**Ketogenic LCT-MCT diet versus control diet in WM3311 melanoma xenograft tumors in mice**

WM3311 is a BRAF/NRAS wild-type human melanoma line, grown as xenografts in immunocompromised mice. The mice received a control diet or a ketogenic diet of long-chain triglycerides supplemented with C8/C10 medium-chain triglycerides, which strongly promote ketone-body production. Whole tumors were profiled with a targeted small-molecule panel.

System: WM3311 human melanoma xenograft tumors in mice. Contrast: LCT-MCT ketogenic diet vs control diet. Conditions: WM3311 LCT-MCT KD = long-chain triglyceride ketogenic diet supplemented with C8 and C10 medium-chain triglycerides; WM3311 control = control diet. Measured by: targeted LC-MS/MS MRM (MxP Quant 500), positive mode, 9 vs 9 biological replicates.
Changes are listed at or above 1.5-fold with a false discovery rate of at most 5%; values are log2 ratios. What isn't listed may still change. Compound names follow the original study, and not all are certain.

Of 69 compounds tested, 12 were higher and 4 lower in “WM3311 LCT-MCT KD” than in “WM3311 control”.

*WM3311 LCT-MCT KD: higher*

| molecule | log2 fold change | same direction in | q |
| --- | --- | --- | --- |
| 3-Aminobutyric acid | +5.7 | 9/9 | 1e-09 |
| Cystine | +2.5 | 9/9 | 5e-05 |
| Taurocholic acid | +1.7 | 8/9 | 0.02 |
| Betaine | +1.5 | 9/9 | 6e-06 |
| DHA | +1.4 | 9/9 | 1e-05 |
| Xanthine | +1.4 | 9/9 | 2e-05 |
| Arachidonic acid | +1.3 | 9/9 | 6e-06 |
| Indoxyl sulfate | +1.3 | 9/9 | 1e-05 |
| Linoleic acid | +1.2 | 9/9 | 1e-05 |
| Hypoxanthine | +1.1 | 9/9 | 6e-06 |
| 1-Methylhistidine | +1.0 | 9/9 | 0.04 |
| SDMA | +0.6 | 9/9 | 0.004 |

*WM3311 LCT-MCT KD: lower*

| name | log2 fold change | same direction in | q |
| --- | --- | --- | --- |
| 2-Aminoadipic acid | -1.1 | 9/9 | 3e-05 |
| 5-Aminopentanoic acid | -1.0 | 8/9 | 0.03 |
| Homoarginine | -0.8 | 9/9 | 0.01 |
| Valine | -0.6 | 8/9 | 0.01 |

3-Aminobutyric acid and betaine rise, along with cystine, the purines xanthine and hypoxanthine, and the polyunsaturated fatty acids DHA, arachidonic and linoleic acid. 2-Aminoadipic acid, 5-aminopentanoic acid, homoarginine and valine are lower.